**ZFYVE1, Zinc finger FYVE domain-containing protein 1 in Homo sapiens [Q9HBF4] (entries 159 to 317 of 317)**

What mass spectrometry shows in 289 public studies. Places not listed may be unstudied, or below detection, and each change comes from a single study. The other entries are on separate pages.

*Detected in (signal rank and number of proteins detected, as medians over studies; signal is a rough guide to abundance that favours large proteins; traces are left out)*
- cultured breast cell line	no. 4600 of 6900 (1 study)
- peripheral blood mononuclear cells	no. 4300 of 6300 (1 study)
- MAST109 cells	no. 5100 of 8700 (1 study)
- kidney tubulointerstitium	no. 4500 of 6800 (1 study)
- MCF7 cells	no. 4600 of 6900 (7 studies, 2900 to 5800)
- urothelial cells (Homo sapiens with BK polyomavirus)	no. 4800 of 7500 (1 study)
- medulloblastoma	no. 5000 of 8200 (1 study)
- IMR-90 cells	no. 4800 of 7500 (1 study)
- renal proximal tubular epithelial cells (Homo sapiens with BK polyomavirus)	no. 4800 of 7500 (1 study)
- medulloblastoma tumor	no. 5100 of 8300 (1 study)
- NCI-H1975 cells	no. 5000 of 7900 (1 study)
- Mast97 cells	no. 5200 of 8700 (1 study)
- pancreatic cancer cells	no. 4700 of 7000 (2 studies, 4400 to 5000)
- Ishikawa cells	no. 4600 of 6800 (1 study)
- JJN-3 cells	no. 5200 of 8400 (1 study)
- K562 cells	no. 5100 of 8100 (3 studies, 4700 to 5200)
- EA.hy926 cells	no. 5100 of 7900 (2 studies, 4000 to 6100)
- CD34+ hematopoietic stem/progenitor cells	no. 4800 of 7000 (1 study)
- NCI-H660 cells	no. 5600 of 9500 (1 study)
- SK-MEL-2 cells	no. 5200 of 8000 (1 study)
- hippocampal graft (Homo sapiens with Mus musculus)	no. 5000 of 7600 (1 study)
- A375 cells	no. 5100 of 8000 (3 studies, 3500 to 6000)
- KCNR cells	no. 5400 of 8700 (1 study)
- SW1463 cells	no. 5400 of 8600 (1 study)
- GAMG cells	no. 5000 of 7400 (1 study)
- SW1990 cells	no. 4900 of 7000 (1 study)
- Flp-In T-REx 293 cells	no. 5300 of 8300 (1 study)
- NCI-H929 cells	no. 5400 of 8500 (1 study)
- Ewing sarcoma cells	no. 5000 of 7300 (1 study)
- BE(2)-C cells	no. 5100 of 7400 (1 study)
- A549 cells	no. 5500 of 8700 (4 studies, 5000 to 6200)
- cultured cancer cells	no. 5400 of 8300 (1 study)
- ovarian tumor	no. 5600 of 8900 (1 study)
- T-ALL cells	no. 5100 of 7500 (1 study)
- leukemic stem/progenitor cells	no. 5200 of 7800 (1 study)
- LS180 cells	no. 6200 of 11000 (1 study)
- lymphoma cell lines	no. 5700 of 9100 (1 study)
- BLM cells	no. 5200 of 7700 (1 study)
- MM.1S cells	no. 5500 of 8300 (1 study)
- HaCaT cells	no. 5800 of 9000 (2 studies)
- mobilized peripheral blood CD34+ cells	no. 5600 of 8300 (1 study)
- iPSC-derived macrophages	no. 6000 of 9100 (1 study)
- HCT116 cells	no. 6000 of 9000 (3 studies, 5600 to 6200)
- iPSC-derived cardiomyocytes	no. 6600 of 11000 (1 study)
- SNU-C5 cells (Homo sapiens with Escherichia coli)	no. 6000 of 9100 (1 study)
- Merkel cell carcinoma xenograft tumor (Homo sapiens with Mus musculus)	no. 7000 of 11000 (1 study)

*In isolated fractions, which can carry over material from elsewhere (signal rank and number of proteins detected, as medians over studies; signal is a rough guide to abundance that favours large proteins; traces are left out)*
- angular gyrus, sarkosyl-insoluble fraction	no. 580 of 7500 (1 study)
- P493-6 cells, membranes	no. 650 of 2700 (1 study)
- brain, sarkosyl-insoluble fraction	no. 680 of 2500 (1 study)

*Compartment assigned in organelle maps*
- cytosol (UniProt gives Golgi and endoplasmic reticulum)	U2OS cells, NCI-H1568 cells, NCI-H1975 cells, NCI-H2009 cells

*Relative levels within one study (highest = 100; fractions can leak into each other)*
- BT-549 cells 100, SK-BR-3 cells 67, MCF7 cells 66, HCC70 cells 58, down to HCC1954 cells 44
- MDA-MB-157 cells 100, T47D cells 63, HCC1419 cells 62, HCC1143 cells 51, down to CAL-51 cells 30
- BT-549 cells 100, MDA-MB-453 cells 63, SUM185PE cells 58, MDA-MB-231 cells 54, down to MDA-MB-468 cells 38
- NALM-16 cells 100, COG-LL-394h cells 86, BE-13 cells 78, PEER cells 76, down to SEM cells 37
- U2OS cells 100, RPE1 cells 91, HEK293T cells 62, HCT116 cells 41
- PANC-1 cells 100, MIA PaCa-2 cells 65, SW1990 cells 29, HPAC cells 26, down to AsPC-1 cells 5
- MOLM-16 cells 100, NOMO-1 cells 43, K562 cells 29

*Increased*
- 6 Gy irradiation (48 h) vs untreated, in PBRM1 knockout cells — human 1BR3-hTERT immortalized fibroblasts — 1.3-fold (n=2)
- A922500 (DGAT1 inhibitor, 72 h) vs untreated — human A375 melanoma cells — 1.6-fold (n=3)
- gefitinib (48 h) vs untreated, both with control siRNA — human A431 epidermoid carcinoma cells — 1.4-fold (n=3)
- gefitinib (48 h) vs untreated, both with BCL6 siRNA — human A431 epidermoid carcinoma cells — 1.4-fold (n=3)
- doxycycline-induced EWSR1-FLI1 knockdown vs untreated — human A673 Ewing sarcoma cells with doxycycline-inducible EWSR1-FLI1 shRNA — 2.9-fold (n=3)
- doxycycline-induced EWSR1-FLI1 knockdown vs untreated — human CHLA-10 Ewing sarcoma cells with doxycycline-inducible EWSR1-FLI1 shRNA — 2.2-fold (n=3)
- doxycycline-induced EWSR1-ERG knockdown vs untreated — human CHLA-25 Ewing sarcoma cells with doxycycline-inducible EWSR1-ERG shRNA — 1.6-fold (n=3)
- 1% O2 vs 20% O2 for 7 days — primary human coronary artery endothelial cells cultured for 7 days — 1.8-fold (n=5)
- cortical organoids (BrainPhys medium) vs undifferentiated iPSCs — 10-week cortical organoids differentiated from human induced pluripotent stem cells vs human induced pluripotent stem cells (UCLiOO017-A-1 line) — 2.3-fold (n=3)
- Torin plus ATR inhibitor vs Torin alone — cultured human cells (FamC set) — 1.7-fold (n=4)
- Torin plus ATR inhibitor vs Torin alone — cultured human cells (FamB set) — 1.8-fold (n=4)
- orthochromatic stage vs polychromatophilic stage — FACS-sorted erythroid cells from in vitro differentiation of human CD34+ hematopoietic stem and progenitor cells — 1.6-fold (n=4)
- doxycycline-induced EWSR1-FLI1 knockdown vs untreated — human EW-1 Ewing sarcoma cells with doxycycline-inducible EWSR1-FLI1 shRNA — 1.7-fold (n=3)
- doxycycline-induced EWSR1-FLI1 knockdown vs untreated — human EW-22 Ewing sarcoma cells with doxycycline-inducible EWSR1-FLI1 shRNA — 1.7-fold (n=3)
- doxycycline-induced EWSR1-ERG knockdown vs untreated — human EW-3 Ewing sarcoma cells with doxycycline-inducible EWSR1-ERG shRNA — 4-fold (n=3)
- doxycycline-induced EWSR1-FLI1 knockdown vs untreated — human EW-7 Ewing sarcoma cells with doxycycline-inducible EWSR1-FLI1 shRNA — 2.6-fold (n=3)
- YRDC knockdown vs control knockdown, both in high threonine medium — human GSC456 glioblastoma stem cells — 1.3-fold (n=4)
- TGFB1 (10 ng/mL, 48 h) vs untreated — human HCCLM3 hepatocellular carcinoma cells — 2.3-fold (n=3)
- KRAS G12D vs wild-type KRAS expression — human HEK293 Flp-In T-REx cells with tetracycline-induced KRAS-APEX2 fusion — 1.6-fold (n=3)
- KRAS G13D vs wild-type KRAS expression — human HEK293 Flp-In T-REx cells with tetracycline-induced KRAS-APEX2 fusion — 1.6-fold (n=3)
- chronic heat stress 39 °C for 1 day vs 37 °C, wild type — human HEK293T cells — 1.6-fold (n=3)
- chronic heat stress 39 °C for 4 days vs 37 °C, wild type — human HEK293T cells — 1.7-fold (n=3)
- chronic heat stress 39 °C for 4 days vs 37 °C, Hsp90α knockout — human HEK293T cells — 2-fold (n=3)
- chronic heat stress 39 °C for 4 days vs 37 °C, Hsp90β knockout — human HEK293T cells — 1.7-fold (n=3)
- DMAC1 knockout vs wild type — human HEK293T cells — 1.5-fold (n=3)
- FOXRED1 knockout vs wild type — human HEK293T cells — 1.6-fold (n=3)
- NDUFA8 knockout vs wild type — human HEK293T cells — 1.8-fold (n=3)
- Torin2 (24 h) vs DMSO — human HMC3 microglial cells — 2.1-fold (n=3)
- serum starvation (0.01% FBS, 1 day) vs complete medium — proliferative early-passage human IMR90 lung fibroblasts — 1.5-fold (n=3)
- Ngn2-induced neurons (18 days) vs hiPSCs — human hiPSC-derived Ngn2-induced neurons vs human hiPSCs — 4.5-fold (n=2)
- day 8 vs day 0 of neuronal differentiation — H9 human embryonic stem cells differentiating into induced neurons by NGN2 induction — 1.6-fold (n=2)
- day 10 vs day 0 of neuronal differentiation — H9 human embryonic stem cells differentiating into induced neurons by NGN2 induction — 1.9-fold (n=2)
- day 12 vs day 0 of neuronal differentiation — H9 human embryonic stem cells differentiating into induced neurons by NGN2 induction — 1.9-fold (n=2)
- day 7 of neuronal induction vs undifferentiated iPSCs — human iPSC-derived cells carrying doxycycline-inducible NGN2, cultured feeder-free — 3.9-fold (n=3)
- day 14 of neuronal induction vs undifferentiated iPSCs — human iPSC-derived cells carrying doxycycline-inducible NGN2, cultured feeder-free — 3.9-fold (n=3)
- day 7 of neuronal differentiation vs undifferentiated iPSCs — human KOLF2.1J iPSCs differentiated into neurons in culture — 3.2-fold (n=5)
- day 10 of neuronal differentiation vs undifferentiated iPSCs — human KOLF2.1J iPSCs differentiated into neurons in culture — 2.9-fold (n=5)
- day 14 of neuronal differentiation vs undifferentiated iPSCs — human KOLF2.1J iPSCs differentiated into neurons in culture — 3.3-fold (n=5)
- day 21 of neuronal differentiation vs undifferentiated iPSCs — human KOLF2.1J iPSCs differentiated into neurons in culture — 3.3-fold (n=5)
- day 28 of neuronal differentiation vs undifferentiated iPSCs — human KOLF2.1J iPSCs differentiated into neurons in culture — 2.9-fold (n=5)
- day 5 vs day 3 of doxycycline-induced NGN3 differentiation — human NGN3-inducible iPSC-derived neurons (NGN3m line) differentiated in culture — 1.7-fold (n=3)
- apical-out suspension culture vs Matrigel culture, both in differentiation medium for 6 days — human jejunal enteroids derived from adult stem cells — 2-fold (n=4)
- pitavastatin (24 h) vs DMSO, in BRAF-inhibitor resistant cells — human K029A melanoma cells — 1.3-fold (n=3)
- ATP6V1E1 knockdown vs non-targeting control — lysosomes isolated by Lyso-IP from human K562 CRISPRi cells (total lysosomal extract) — 2.1-fold (n=3)
- imatinib-resistant ImR vs parental K562, both drug-free — human K562 chronic myeloid leukemia cells and their imatinib-resistant derivative ImR — 1.9-fold (n=4)
- differentiation day 4 (96 h) vs proliferating myoblasts (day -1) — immortalized human KM155C25 skeletal muscle satellite cells — 1.4-fold (n=3)
- compound T (48 h) vs DMSO — human LNCaP cells — 1.5-fold (n=3)
- day 15 of differentiation vs day 0, wild type — human LUHMES cells differentiated towards neurons in culture — quantified only in WT day 15 (n=3)
- STARD7 shRNA knockdown vs control shRNA — human MCF7 breast cancer cells — 2.2-fold (n=3)
- long-term estrogen-deprived (LTED) cells in their own estrogen-free medium vs parental cells in normal medium — human MCF7 breast cancer cells — 1.9-fold (n=3)
- long-term estrogen deprivation vs parental regular medium — human MCF7 breast cancer cells — 2.1-fold (n=3)
- NEDD4 siRNA knockdown vs control siRNA — human MDA-MB-231 breast cancer cells — 1.3-fold (n=3)
- palbociclib (7 days) vs DMSO, in serum-containing medium — human MDA-MB-231 breast cancer cells — 1.9-fold (n=2)
- palbociclib (7 days) vs DMSO, serum-free medium for the last 24 h — human MDA-MB-231 breast cancer cells — 1.5-fold (n=3)
- doxycycline-induced EWSR1-FLI1 knockdown vs untreated — human MHH-ES-1 Ewing sarcoma cells with doxycycline-inducible EWSR1-FLI1 shRNA — 7.1-fold (n=3)
- IGF1 supplementation vs none, day 3 of differentiation — primary human myotubes differentiated in culture from skeletal muscle myoblasts in serum-free medium — 10-fold (n=4)
- CDS2 knockout vs control sgRNA — human NCI-H2030 lung cancer cells — 1.6-fold (n=4)
- PC3 prostate cancer cells vs benign RWPE-1 cells, both in MEM — human PC3 prostate cancer cells vs human RWPE-1 benign prostate epithelial cells — 4.8-fold (n=3)
- compound T (48 h) vs DMSO — human PC3 cells — 1.8-fold (n=3)
- doxycycline-induced EWSR1-FLI1 knockdown vs untreated — human POE Ewing sarcoma cells with doxycycline-inducible EWSR1-FLI1 shRNA — 1.8-fold (n=3)
- ZNF217 knockout vs wild type — human RC-K8 lymphoma cell clones — 1.3-fold (n=4)
- doxycycline-induced EWSR1-FLI1 knockdown vs untreated — human RD-ES Ewing sarcoma cells with doxycycline-inducible EWSR1-FLI1 shRNA — 1.9-fold (n=3)
- day 3 vs day 0 of neuronal induction, 2D culture — human ReNcell neural stem cells differentiated into neurons — 1.6-fold (n=2)
- day 8 vs day 0 of neuronal induction, 2D culture — human ReNcell neural stem cells differentiated into neurons — 1.6-fold (n=2)
- day 18 vs day 0 of neuronal induction, 2D culture — human ReNcell neural stem cells differentiated into neurons — 1.6-fold (n=2)
- doxycycline-induced EWSR1-FLI1 knockdown vs untreated — human RH-1 Ewing sarcoma cells with doxycycline-inducible EWSR1-FLI1 shRNA — 2.1-fold (n=3)
- differentiation for 10 days vs undifferentiated, wild type — human SH-SY5Y neuroblastoma cells — 1.8-fold (n=3)
- doxycycline-induced EWSR1-FLI1 knockdown vs untreated — human SK-ES-1 Ewing sarcoma cells with doxycycline-inducible EWSR1-FLI1 shRNA — 3-fold (n=3)
- 500 nM decitabine vs untreated — human SKOV3-IP1 ovarian cancer cells — quantified only in decitabine (n=3)
- doxycycline-induced EWSR1-FLI1 knockdown vs untreated — human TC-32 Ewing sarcoma cells with doxycycline-inducible EWSR1-FLI1 shRNA — 2-fold (n=3)
- day 60 vs day 40 — intact dorsal forebrain-enriched telencephalic organoids grown from human H9 embryonic stem cells — 1.3-fold (n=3)
- 2% DMSO vs N2B27 medium without DMSO — human naive pluripotent stem cells differentiated in 2D culture toward trophectoderm — 1.8-fold
- Nutlin-3a (24 h) vs DMSO, in parental cells — human U2OS osteosarcoma cells — 1.6-fold (n=10)
- Nutlin-3a (24 h) vs DMSO, in RFX7 knock-out cells — human U2OS osteosarcoma cells — 1.7-fold (n=10)
- IFN-γ (24 h) vs untreated control at 24 h — human U-2 OS osteosarcoma cells — quantified only in IFN-γ 24 h (n=3)

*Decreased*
- SARS-CoV-2 infection vs mock — primary human brain astrocytes cultured from healthy cortical tissue — 1.4-fold (n=3)
- HIV-1 and SARS-CoV-2 co-infection vs mock — primary human brain astrocytes cultured from healthy cortical tissue — 1.4-fold (n=3)
- BT-549 triple-negative breast cancer cells vs non-tumorigenic MCF-10A cells — human BT-549 breast cancer cells vs human MCF-10A breast epithelial cells — 1.9-fold (n=9)
- ATG12 knockout vs wild type — human H9 embryonic stem cell-derived induced neurons at day 20 of differentiation — 1.4-fold (n=4)
- iPSC 201B7 vs parental dermal fibroblasts — human induced pluripotent stem cells 201B7 vs human dermal fibroblasts HDF1388 in culture — 1.7-fold (n=3)
- day 11 of differentiation vs day 0 iPSCs — human Ff-I01 iPSCs differentiated into hepatocyte-like cells in 2D culture — 1.4-fold (n=3)
- RNF19B activation vs non-targeting control, both after CTL019 CAR-T cells — human JeKo-1 mantle cell lymphoma cells with CRISPR activation — 1.6-fold (n=3)
- pitavastatin plus GGPP vs pitavastatin alone, in BRAF-inhibitor resistant cells — human K029A melanoma cells — 1.3-fold (n=3)
- LNCaP prostate cancer cells vs benign RWPE-1 cells, both in MEM — human LNCaP prostate cancer cells vs human RWPE-1 benign prostate epithelial cells — 1.8-fold (n=3)
- tamoxifen-resistant (TAMR) vs parental, both serum-starved and unstimulated — human MCF7 breast cancer cells — 1.8-fold (n=3)
- IGF1 supplementation vs none, day 10 of differentiation — primary human myotubes differentiated in culture from skeletal muscle myoblasts in serum-free medium — 23-fold (n=4)
- MPP8 knockout vs non-targeting control — human SK-N-BE2 neuroblastoma cells expressing Cas9 — quantified only in NTC control (n=3)
- reconditioning with whole blood vs decellularized — tissue-engineered human veins — 1.6-fold (n=15)

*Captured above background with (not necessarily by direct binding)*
- APEX2-ULK1 vs APEX2 alone, both with non-targeting siRNA — APEX2 proximity-labelling streptavidin pull-downs from human HEK293 Flp-In T-REx cells — 3.8-fold (n=3)
- HA-miniTurboID-DPP9 pull-down vs DPP9 knockout cells without bait — streptavidin pull-downs of biotinylated proteins from human HEK293 DPP9 knockout Flp-In T-REx cells — quantified only in mTB-DPP9 bait (n=3)
- HA-miniTurboID-DPP9 S730A pull-down vs cells without bait, both with thapsigargin — streptavidin pull-downs of biotinylated proteins from human HEK293 DPP9 knockout Flp-In T-REx cells — quantified only in mTB-DPP9 S730A bait (n=2)
- wild-type ZFP36L1-APEX2 pull-down vs GFP-APEX2 control — streptavidin pull-downs of APEX2-labelled proteins from human HEK293T cells expressing APEX2 fusion constructs — 5.4-fold (n=3)
- IRE1α-TurboID vs V5-TurboID control, both with tunicamycin — streptavidin pull-downs of biotinylated proteins from human HMC-1.2 mast cell leukemia cells expressing IRE1α-TurboID vs streptavidin pull-downs of biotinylated proteins from human HMC-1.2 mast cell leukemia cells expressing V5-TurboID — 2.4-fold (n=3)
- IFNAR2-TurboID vs Lyn11-GFP-TurboID, no IFN-α2 — streptavidin pull-downs of biotinylated proteins from human MRC-5/hTERT lung fibroblasts expressing TurboID fusions — 2.5-fold (n=3)
- IFNAR2-TurboID vs Lyn11-GFP-TurboID, both with IFN-α2 for 60 min — streptavidin pull-downs of biotinylated proteins from human MRC-5/hTERT lung fibroblasts expressing TurboID fusions — 2.4-fold (n=3)
- YFP-PML pull-down vs wild-type control pull-down, both treated with 1 uM arsenic for 2 h — anti-GFP nanobody pull-downs from nuclear extracts of human U2OS cells — 2.6-fold (n=4)
- APEX2-LC3B pull-down vs APEX2 alone — streptavidin pull-downs from VPS37A knockout human U-2 OS cells expressing FLAG-APEX2, starved for 90 min — quantified only in APEX2-LC3B (n=3)
- APEX2-ULK1 wild type vs APEX2 alone, both tethered to mitochondria — APEX2 proximity-labelling streptavidin pull-downs from human U2OS Flp-In T-REx cells expressing mitochondria-anchored FRB-FIS1 — 3.4-fold (n=3)
- APEX2-ULK1-K46I vs APEX2 alone, both tethered to mitochondria — APEX2 proximity-labelling streptavidin pull-downs from human U2OS Flp-In T-REx cells expressing mitochondria-anchored FRB-FIS1 — 3.2-fold (n=3)
- MX2-TurboID fusion vs TurboID released from MX2 (T2A control), no interferon — streptavidin pull-downs of biotinylated proteins from human U87-MG cells expressing doxycycline-induced MX2 constructs with TurboID — 2.1-fold (n=4)

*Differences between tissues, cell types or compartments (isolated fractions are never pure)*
- late vs early endosomes, infected without amphotericin B — Homo sapiens A549 cells — 2-fold higher (n=3)

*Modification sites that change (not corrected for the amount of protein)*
- S6 phosphorylation (Q9HBF4): vvDD-IL2 vaccinia virus infection vs mock — human PANC-1 pancreatic carcinoma cells — 1.6-fold lower (n=4)